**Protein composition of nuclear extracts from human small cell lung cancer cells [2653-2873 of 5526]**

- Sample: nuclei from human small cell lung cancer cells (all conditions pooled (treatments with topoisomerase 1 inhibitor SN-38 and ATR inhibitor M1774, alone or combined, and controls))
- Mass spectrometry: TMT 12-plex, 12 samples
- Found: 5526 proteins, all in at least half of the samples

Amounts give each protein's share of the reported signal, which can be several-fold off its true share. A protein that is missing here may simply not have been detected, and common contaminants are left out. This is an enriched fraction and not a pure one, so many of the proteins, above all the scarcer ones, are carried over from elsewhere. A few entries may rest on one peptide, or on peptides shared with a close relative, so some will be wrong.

2653. NDUFS7 [O75251]; 48 ppm, known location: mitochondrion
2654. NCAPG2 [Q86XI2]; 48 ppm, known location: nucleus
2655. DHX57 [Q6P158]; 48 ppm
2656. ING1 [Q9UK53]; 48 ppm, known location: nucleus
2657. BAZ2B [Q9UIF8]; 48 ppm, known location: nucleus
2658. DHCR7 [Q9UBM7]; 48 ppm, known location: endoplasmic reticulum
2659. IPO4 [Q8TEX9]; 48 ppm, known location: cytoplasm and nucleus
2660. RDH14 [Q9HBH5]; 48 ppm
2661. MRPL32 [Q9BYC8]; 48 ppm, known location: mitochondrion
2662. MAFG [O15525]; 48 ppm, known location: nucleus
2663. RAB5A [P20339]; 48 ppm, known location: cell membrane and early endosome membrane
2664. CMSS1 [Q9BQ75]; 48 ppm
2665. RBM7 [Q9Y580]; 48 ppm, known location: nucleus and nucleoplasm
2666. ANKRD17 [O75179]; 48 ppm, known location: cytoplasm and nucleus
2667. ITGA6 [P23229]; 47 ppm, known location: cell membrane
2668. RAB4B [P61018]; 47 ppm, known location: cell membrane and early endosome membrane
2669. MED16 [Q9Y2X0]; 47 ppm, known location: nucleus
2670. RPP30 [P78346]; 47 ppm, known location: nucleus and nucleolus
2671. CSNK2A2 [P19784]; 47 ppm, known location: nucleus and cytoplasm
2672. MPC2 [O95563]; 47 ppm, known location: mitochondrion
2673. ING3 [Q9NXR8]; 47 ppm, known location: nucleus
2674. CLASP2 [O75122]; 47 ppm, known location: cytoplasm and cytoskeleton
2675. SHROOM3 [Q8TF72]; 47 ppm, known location: cell junction and adherens junction
2676. CAT [P04040]; 47 ppm, known location: peroxisome
2677. EIF3F [O00303]; 47 ppm, known location: cytoplasm
2678. CBLL1 [Q75N03]; 47 ppm, known location: nucleus and nucleoplasm
2679. E2F6 [O75461]; 47 ppm, known location: nucleus
2680. TOR1A [O14656]; 47 ppm, known location: endoplasmic reticulum and nucleus
2681. TTC39C [Q8N584]; 47 ppm
2682. BRI3BP [Q8WY22]; 47 ppm, known location: mitochondrion
2683. MED17 [Q9NVC6]; 47 ppm, known location: nucleus
2684. UBXN1 [Q04323]; 47 ppm, known location: cytoplasm
2685. DNAJB6 [O75190]; 47 ppm, known location: cytoplasm and perinuclear region
2686. PET100 [P0DJ07]; 47 ppm, known location: membrane and mitochondrion
2687. UNG [P13051]; 47 ppm, known location: mitochondrion and nucleus
2688. BRD1 [O95696]; 47 ppm, known location: nucleus and chromosome
2689. ATF7IP [Q6VMQ6]; 47 ppm, known location: nucleus
2690. MAPK14 [Q16539]; 46 ppm, known location: cytoplasm and nucleus
2691. ACAP2 [Q15057]; 46 ppm, known location: cell membrane and endosome membrane
2692. EXTL3 [O43909]; 46 ppm, known location: endoplasmic reticulum and Golgi
2693. HCFC2 [Q9Y5Z7]; 46 ppm, known location: cytoplasm and nucleus
2694. OCIAD1 [Q9NX40]; 46 ppm, known location: endosome
2695. SPECC1L [Q69YQ0]; 46 ppm, known location: cytoplasm and cytoskeleton
2696. BAIAP2L1 [Q9UHR4]; 46 ppm, known location: cytoplasm and cytoskeleton
2697. SLC30A9 [Q6PML9]; 46 ppm, known location: mitochondrion and nucleus
2698. PIK3C2A [O00443]; 46 ppm, known location: cell membrane and cytoplasmic vesicle
2699. EXOSC9 [Q06265]; 46 ppm, known location: cytoplasm and nucleus
2700. MRPS34 [P82930]; 46 ppm, known location: mitochondrion
2701. MYO5B [Q9ULV0]; 46 ppm, known location: cytoplasm
2702. ARFGEF2 [Q9Y6D5]; 46 ppm, known location: cytoplasm and membrane
2703. POLR1B [Q9H9Y6]; 46 ppm, known location: nucleus and nucleolus
2704. CLK3 [P49761]; 46 ppm, known location: nucleus and cytoplasm
2705. METAP1 [P53582]; 46 ppm, known location: cytoplasm
2706. PRPSAP2 [O60256]; 46 ppm
2707. ARHGAP1 [Q07960]; 46 ppm, known location: cytoplasm
2708. CHMP6 [Q96FZ7]; 46 ppm, known location: endomembrane system and endosome membrane
2709. NDUFA6 [P56556]; 46 ppm, known location: mitochondrion
2710. GLYATL3 [Q5SZD4]; 46 ppm
2711. HMGXB4 [Q9UGU5]; 46 ppm, known location: nucleus
2712. LEMD2 [Q8NC56]; 46 ppm, known location: nucleus and cytoplasm
2713. ZNF706 [Q9Y5V0]; 46 ppm, known location: cytoplasm and nucleus
2714. SIRT6 [Q8N6T7]; 45 ppm, known location: nucleus and chromosome
2715. CTNNB1 [P35222]; 45 ppm, known location: cytoplasm and nucleus
2716. SMG8 [Q8ND04]; 45 ppm
2717. CLPTM1 [O96005]; 45 ppm, known location: membrane
2718. UTP11 [Q9Y3A2]; 45 ppm, known location: nucleus and nucleolus
2719. WARS2 [Q9UGM6]; 45 ppm, known location: mitochondrion
2720. AFF4 [Q9UHB7]; 45 ppm, known location: nucleus and chromosome
2721. ATP1B3 [P54709]; 45 ppm, known location: apical cell membrane and basolateral cell membrane
2722. ORC4 [O43929]; 45 ppm, known location: nucleus
2723. STRN [O43815]; 45 ppm, known location: cytoplasm and membrane
2724. VPS26C [O14972]; 45 ppm, known location: endosome
2725. GDF15 [Q99988]; 45 ppm, known location: secreted
2726. HGS [O14964]; 45 ppm, known location: cytoplasm and early endosome membrane
2727. NFATC2IP [Q8NCF5]; 45 ppm, known location: nucleus and cytoplasm
2728. SH3GLB2 [Q9NR46]; 45 ppm, known location: cytoplasm
2729. CYC1 [P08574]; 45 ppm, known location: mitochondrion
2730. MTF2 [Q9Y483]; 45 ppm, known location: nucleus
2731. ZBTB10 [Q96DT7]; 45 ppm, known location: nucleus
2732. DDX20 [Q9UHI6]; 45 ppm, known location: cytoplasm and nucleus
2733. CDH1 [P12830]; 45 ppm, known location: cell junction and adherens junction
2734. TIMM23 [O14925]; 45 ppm, known location: mitochondrion
2735. PFDN2 [Q9UHV9]; 45 ppm, known location: nucleus and cytoplasm
2736. C9orf78 [Q9NZ63]; 45 ppm, known location: nucleus and chromosome
2737. HS2ST1 [Q7LGA3]; 45 ppm, known location: Golgi
2738. SYNJ2BP [P57105]; 45 ppm, known location: mitochondrion
2739. SPINT2 [O43291]; 45 ppm, known location: cell membrane and cytoplasm
2740. ISCU [Q9H1K1]; 45 ppm, known location: mitochondrion and cytoplasm
2741. PPFIBP1 [Q86W92]; 45 ppm, known location: cytoplasm and cell cortex
2742. SNX1 [Q13596]; 45 ppm, known location: endosome membrane and Golgi
2743. CNOT9 [Q92600]; 45 ppm, known location: nucleus and cytoplasm
2744. PPIL3 [Q9H2H8]; 45 ppm
2745. CPOX [P36551]; 45 ppm, known location: mitochondrion
2746. DCTN4 [Q9UJW0]; 45 ppm, known location: cytoplasm and cytoskeleton
2747. UBE4A [Q14139]; 44 ppm, known location: cytoplasm
2748. LSM6 [P62312]; 44 ppm, known location: cytoplasm and nucleus
2749. NDUFB7 [P17568]; 44 ppm, known location: mitochondrion
2750. HARS2 [P49590]; 44 ppm, known location: mitochondrion
2751. DPM1 [O60762]; 44 ppm, known location: endoplasmic reticulum
2752. PLEKHA1 [Q9HB21]; 44 ppm, known location: cytoplasm and cell membrane
2753. ABCF2 [Q9UG63]; 44 ppm
2754. THOP1 [P52888]; 44 ppm, known location: cytoplasm
2755. BABAM1 [Q9NWV8]; 44 ppm, known location: cytoplasm and nucleus
2756. NCOA6 [Q14686]; 44 ppm, known location: nucleus
2757. RAB3IP [Q96QF0]; 44 ppm, known location: cytoplasm and nucleus
2758. POLR3A [O14802]; 44 ppm, known location: nucleus and cytoplasm
2759. NTHL1 [P78549]; 44 ppm, known location: nucleus and mitochondrion
2760. CCNK [O75909]; 44 ppm, known location: nucleus
2761. RBM4B [Q9BQ04]; 44 ppm, known location: nucleus and nucleolus
2762. PAK4 [O96013]; 44 ppm, known location: cytoplasm
2763. ATP5ME [P56385]; 44 ppm, known location: mitochondrion
2764. DCK [P27707]; 44 ppm, known location: nucleus
2765. COX20 [Q5RI15]; 44 ppm, known location: mitochondrion
2766. ELF2 [Q15723]; 44 ppm, known location: nucleus
2767. CYTH3 [O43739]; 44 ppm, known location: cytoplasm and cytosol
2768. MED21 [Q13503]; 44 ppm, known location: nucleus
2769. VAV2 [P52735]; 44 ppm
2770. DHFR [P00374]; 44 ppm, known location: mitochondrion and cytoplasm
2771. VPS18 [Q9P253]; 44 ppm, known location: late endosome membrane and lysosome
2772. GABARAPL2 [P60520]; 44 ppm, known location: cytoplasmic vesicle and autophagosome
2773. PRRC2C [Q9Y520]; 43 ppm, known location: cytoplasm and stress granule
2774. TAF6L [Q9Y6J9]; 43 ppm, known location: nucleus
2775. POLB [P06746]; 43 ppm, known location: nucleus and cytoplasm
2776. SLC25A1 [P53007]; 43 ppm, known location: mitochondrion
2777. EXOSC5 [Q9NQT4]; 43 ppm, known location: nucleus and nucleolus
2778. TFAP4 [Q01664]; 43 ppm, known location: nucleus
2779. INTS15 [Q96N11]; 43 ppm, known location: nucleus and chromosome
2780. RMND1 [Q9NWS8]; 43 ppm, known location: mitochondrion
2781. UBN2 [Q6ZU65]; 43 ppm
2782. CDKN2AIPNL [Q96HQ2]; 43 ppm
2783. NUDT4 [Q9NZJ9]; 43 ppm, known location: cytoplasm
2784. NFYC [Q13952]; 43 ppm, known location: nucleus
2785. RNF168 [Q8IYW5]; 43 ppm, known location: nucleus
2786. PRKAR1A [P10644]; 43 ppm, known location: cell membrane
2787. EXD2 [Q9NVH0]; 43 ppm, known location: mitochondrion and nucleus
2788. PKIB [Q9C010]; 43 ppm
2789. STXBP5 [Q5T5C0]; 43 ppm, known location: cytoplasm and cell membrane
2790. AUP1 [Q9Y679]; 43 ppm, known location: endoplasmic reticulum and lipid droplet
2791. ZFP62 [Q8NB50]; 43 ppm, known location: nucleus
2792. NDRG1 [Q92597]; 43 ppm, known location: cytoplasm and cytosol
2793. BAG6 [P46379]; 43 ppm, known location: cytoplasm and cytosol
2794. ZNF48 [Q96MX3]; 43 ppm, known location: nucleus
2795. DNMT3B [Q9UBC3]; 42 ppm, known location: nucleus
2796. MLH1 [P40692]; 42 ppm, known location: nucleus and chromosome
2797. SV2A [Q7L0J3]; 42 ppm, known location: presynapse and cytoplasmic vesicle
2798. SVIL [O95425]; 42 ppm, known location: cell membrane and cytoplasm
2799. BAX [Q07812]; 42 ppm, known location: mitochondrion and cytoplasm
2800. PRR12 [Q9ULL5]; 42 ppm, known location: nucleus and postsynaptic density
2801. DIABLO [Q9NR28]; 42 ppm, known location: mitochondrion and cytoplasm
2802. ATG13 [O75143]; 42 ppm, known location: cytoplasm and cytosol
2803. PHC1 [P78364]; 42 ppm, known location: nucleus
2804. UNC13B [O14795]; 42 ppm, known location: cytoplasm and membrane
2805. ARHGEF26 [Q96DR7]; 42 ppm, known location: cell projection and ruffle
2806. DNAJC19 [Q96DA6]; 42 ppm, known location: mitochondrion
2807. PIGS [Q96S52]; 42 ppm, known location: endoplasmic reticulum
2808. SLC25A24 [Q6NUK1]; 42 ppm, known location: mitochondrion
2809. PDCD5 [O14737]; 42 ppm
2810. UPF3B [Q9BZI7]; 42 ppm, known location: nucleus and cytoplasm
2811. KAT8 [Q9H7Z6]; 42 ppm, known location: nucleus and chromosome
2812. BACC1 [Q8IXM2]; 42 ppm, known location: nucleus
2813. SCYL1 [Q96KG9]; 42 ppm, known location: cytoplasm and cytoskeleton
2814. ZNF579 [Q8NAF0]; 42 ppm, known location: nucleus
2815. MAZ [P56270]; 42 ppm, known location: nucleus
2816. WRN [Q14191]; 42 ppm, known location: nucleus and nucleolus
2817. STIM1 [Q13586]; 42 ppm, known location: cell membrane and endoplasmic reticulum
2818. LIN7A [O14910]; 42 ppm, known location: cell membrane and basolateral cell membrane
2819. MRPS21 [P82921]; 42 ppm, known location: mitochondrion
2820. AASDHPPT [Q9NRN7]; 42 ppm, known location: cytoplasm and cytosol
2821. ZNF711 [Q9Y462]; 42 ppm, known location: nucleus
2822. PSMG2 [Q969U7]; 42 ppm, known location: nucleus
2823. MRPS5 [P82675]; 42 ppm, known location: mitochondrion
2824. YJU2 [Q9BW85]; 42 ppm, known location: nucleus
2825. TRIQK [Q629K1]; 42 ppm, known location: endoplasmic reticulum
2826. TGOLN2 [O43493]; 41 ppm, known location: cell membrane and Golgi
2827. NAA20 [P61599]; 41 ppm, known location: cytoplasm and nucleus
2828. NUSAP1 [Q9BXS6]; 41 ppm, known location: cytoplasm and nucleus
2829. MRPL24 [Q96A35]; 41 ppm, known location: mitochondrion
2830. SLC2A1 [P11166]; 41 ppm, known location: cell membrane and melanosome
2831. TOMM20 [Q15388]; 41 ppm, known location: mitochondrion
2832. ATAD3B [Q5T9A4]; 41 ppm, known location: mitochondrion
2833. MRPL16 [Q9NX20]; 41 ppm, known location: mitochondrion
2834. SP3 [Q02447]; 41 ppm, known location: nucleus and pml body
2835. MCM3AP [O60318]; 41 ppm, known location: nucleus and nuclear pore complex
2836. DSC2 [Q02487]; 41 ppm, known location: cell membrane and cell junction
2837. ZNF266 [Q14584]; 41 ppm, known location: nucleus
2838. REEP2 [Q9BRK0]; 41 ppm, known location: membrane
2839. RTN3 [O95197]; 41 ppm, known location: endoplasmic reticulum and Golgi
2840. PCBP3 [P57721]; 41 ppm, known location: cytoplasm
2841. PARS2 [Q7L3T8]; 41 ppm, known location: mitochondrion
2842. KANSL3 [Q9P2N6]; 41 ppm, known location: nucleus and mitochondrion
2843. UQCRQ [O14949]; 41 ppm, known location: mitochondrion
2844. MOB1B [Q7L9L4]; 41 ppm, known location: cytoplasm and nucleus
2845. POLDIP2 [Q9Y2S7]; 41 ppm, known location: mitochondrion and nucleus
2846. UBE2C [O00762]; 41 ppm
2847. SLC25A10 [Q9UBX3]; 41 ppm, known location: mitochondrion
2848. RAB3A [P20336]; 41 ppm, known location: cytoplasm and cytosol
2849. MPP1 [Q00013]; 41 ppm, known location: cell membrane and cell projection
2850. CEP68 [Q76N32]; 41 ppm, known location: cytoplasm and cytoskeleton
2851. MYO19 [Q96H55]; 41 ppm, known location: mitochondrion and cytoplasm
2852. STAU2 [Q9NUL3]; 41 ppm, known location: cytoplasm and nucleus
2853. URB2 [Q14146]; 41 ppm, known location: nucleus and nucleolus
2854. PKN1 [Q16512]; 41 ppm, known location: cytoplasm and nucleus
2855. DHX33 [Q9H6R0]; 41 ppm, known location: nucleus and nucleolus
2856. ABHD11 [Q8NFV4]; 40 ppm, known location: mitochondrion
2857. XAGE1A [Q9HD64]; 40 ppm
2858. PRMT5 [O14744]; 40 ppm, known location: cytoplasm and nucleus
2859. MVB12A [Q96EY5]; 40 ppm, known location: cytoplasm and nucleus
2860. CANT1 [Q8WVQ1]; 40 ppm, known location: endoplasmic reticulum and Golgi
2861. CNOT7 [Q9UIV1]; 40 ppm, known location: nucleus and cytoplasm
2862. DDX49 [Q9Y6V7]; 40 ppm, known location: nucleus and nucleolus
2863. DLG1 [Q12959]; 40 ppm, known location: cell membrane and basolateral cell membrane
2864. ARL8A [Q96BM9]; 40 ppm, known location: late endosome membrane and lysosome
2865. NR2F1 [P10589]; 40 ppm, known location: nucleus
2866. HSPA14 [Q0VDF9]; 40 ppm, known location: cytoplasm and cytosol
2867. ADO [Q96SZ5]; 40 ppm
2868. MED13 [Q9UHV7]; 40 ppm, known location: nucleus
2869. NSDHL [Q15738]; 40 ppm, known location: endoplasmic reticulum and lipid droplet
2870. NOA1 [Q8NC60]; 40 ppm, known location: mitochondrion
2871. MAP7D1 [Q3KQU3]; 40 ppm, known location: cytoplasm and cytoskeleton
2872. ZMYND11 [Q15326]; 40 ppm, known location: nucleus and chromosome
2873. GPATCH8 [Q9UKJ3]; 40 ppm